# Triosephosphate isomerase, cytosolic (LOC107886002), Gossypium hirsutum [A0A1U8HGM8]

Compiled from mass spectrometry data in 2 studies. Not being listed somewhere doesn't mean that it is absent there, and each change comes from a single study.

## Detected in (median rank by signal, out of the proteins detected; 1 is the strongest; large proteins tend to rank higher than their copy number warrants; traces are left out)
- anther [no. 140 of 3100 (1 study)]
- pollen, binucleate microspore stage [no. 170 of 4500 (1 study)]
- pollen, tetrad stage [no. 180 of 4400 (1 study)]
- pollen, uninucleate microspore stage [no. 190 of 4400 (1 study)]
- mature pollen [no. 220 of 4400 (1 study)]
- leaf [no. 310 of 3000 (1 study)]
- pollen [no. 440 of 810 (1 study)]